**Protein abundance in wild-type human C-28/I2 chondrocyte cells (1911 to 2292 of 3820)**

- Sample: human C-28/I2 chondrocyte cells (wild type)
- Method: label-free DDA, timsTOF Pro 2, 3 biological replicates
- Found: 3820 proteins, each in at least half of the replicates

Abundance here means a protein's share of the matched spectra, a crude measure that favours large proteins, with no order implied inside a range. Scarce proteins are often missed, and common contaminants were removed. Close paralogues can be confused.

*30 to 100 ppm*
AAAS; AATF; ABCF3; ABHD12; ACP1; ACSL1; ADAM9; ADD3; AFAP1; AGRN; AIDA; ALDH16A1; ALDH4A1; ANKFY1; ANO6; AP2S1; APOBEC3C.
APOO; APPL1; ARF5; ARFGAP2; ARL3; ARL8A; ARMCX3; ARPC5L; ASNS; ATAD1; ATG4B; ATP6V1H; ATRX; ATXN2; AURKA; BCAS2; BCKDK.
BLMH; BLVRB; BRD4; BROX; BTF3L4; CADM4; CALM1/CALM2/CALM3; CBL; CC2D1A; CCDC124; CCDC50; CD276; CD2BP2; CDC42BPB; CDC73; CDK11B/CDK11A; CDK12.
CDK5RAP3; CETN2; CGAS; CHAF1A; CHAF1B; CHD8; CHLSN; CHMP4B; CIT; CKAP2; CKS1B; CLASP2; CLIP1; CLNS1A; CNOT2; COPS7A; COX15.
CSK; CTBP1; CUL3; DAP3; DBR1; DCTD; DCTN4; DCUN1D1; DCUN1D5; DDAH2; DDX20; DDX41; DDX54; DHCR24; DHCR7; DHFR; DLG1.
DNAJB6; DNPEP; DNTTIP2; DPP9; DYNLT1; ECE1; EEF1E1; ELMO2; ELOB; EMC3; ERBIN; ERC1; ERGIC1; ERGIC2; ERH; ESF1; EXOC2.
EXOSC2; EXOSC3; EXOSC8; FADS1; FAH; FAHD2A; FAM162A; FECH; FHL1; FIP1L1; FKBP9; FLOT2; FRG1; GATAD2A; GET4; GFER; GHITM.
GINS3; GIPC1; GLO1; GLYR1; GNAI3; GPKOW; GPX1; GRWD1; GSK3B; HACL1; HBS1L; HEBP1; HEXB; HEXIM1; HINT2; HMG20A; HMGA2.
HMOX2; HSPA13; HSPA14; IBA57; INTS1; INTS14; INTS7; IPO11; IQGAP3; IRGQ; IST1; ISY1; ITGB5; ITPA; ITPR3; IVD; KANK2.
KIF11; KIFC1; KPNA1; LAMA5; LARP4B; LEMD2; LEMD3; LOXL2; LRRC41; LRRFIP1; LRWD1; LSM12; LUC7L; LYAR; LYPLA1; M6PR; MAGED2.
MAK16; MAP2K1; MBD3; MEAK7; MED15; MED17; MED23; MEMO1; MGME1; MGST3; MIA3; MIX23; MLH1; MMS19; MMUT; MOCS3; MOSPD2.
MOV10; MPST; MRC2; MRPL1; MRPL13; MRPL21; MRPL22; MRPL45; MRPL47; MRPS16; MRPS23; MRPS28; MT-CO1; MVP; MYADM; MYEF2; MYL9.
NDC80; NDUFA11; NDUFA12; NDUFC2; NDUFS8; NEDD8; NEK7; NELFA; NF2; NFIX; NFS1; NKRF; NOL10; NOP16; NOP9; NRDC; NSA2.
NUP50; NUP54; OAS3; OGFOD1; OSBPL11; OTULIN; PAFAH1B3; PBK; PCID2; PCIF1; PCLAF; PDCD10; PDCD4; PDCD5; PDK3; PDP1; PEPD.
PFDN6; PHAX; PI4K2A; PI4KA; PIGS; PIGT; PLK1; PNO1; POLD1; POLR2C; PON2; PPAN; PPIG; PPIL4; PPM1F; PPP1R18; PPP2R1B.
PPWD1; PREB; PRKAA1; PRKCA; PRORP; PRPS1; PRRC2B; PSMB8; PSMD10; PTK2; PTMS; PTPN12; PTPRF; PUM3; PURA; PURB; QDPR.
QRICH1; RAB11FIP1; RAB6A; RAF1; RAI1; RAP1GDS1; RBM26; RCOR1; RER1; RGS10; RNASEH2C; RNF213; RNGTT; RPA3; RPL7L1; RPP30; RRAS2.
RRP1; RRP9; RSF1; RTF1; RTF2; RTN3; SAAL1; SBDS; SCAF8; SCAMP2; SCARB2; SCRIB; SDF2L1; SEC61B; SEPTIN10; SH2D4A; SH3BGRL3.
SLC12A7; SLC16A1; SLC25A12; SLC38A2; SLC4A7; SLK; SMAP; SMARCAD1; SMG9; SMPD4; SNRPF; SORBS3; SPTLC2; SRP19; SRSF11; STAT5B; STK4.
STRN3; STUB1; STX18; SUGP1; SUMF2; SYPL1; TAF6; TBC1D13; TBCE; TBL2; TCF20; TELO2; TERF2IP; TFIP11; TGFBI; THOC3; THOC5.
THUMPD1; TIMMDC1; TMED4; TMEM14C; TMX3; TNFAIP2; TNPO3; TOR1B; TPP1; TPX2; TRMT1L; TSPYL1; TXNDC12; TXNDC17; UBA5; UBAP2; UBE2M.
UBLCP1; UBQLN1; UFD1; UQCRQ; UTP18; VAMP3; VAV2; VPS4B; VTA1; WASHC4; WASHC5; WDR26; WDR33; WDR75; XPNPEP1; YAF2; YIF1B.
YTHDC1; YY1; ZC3H11A; ZC3H18; ZMYM3; ZNF207; ZNF428; ZRANB2.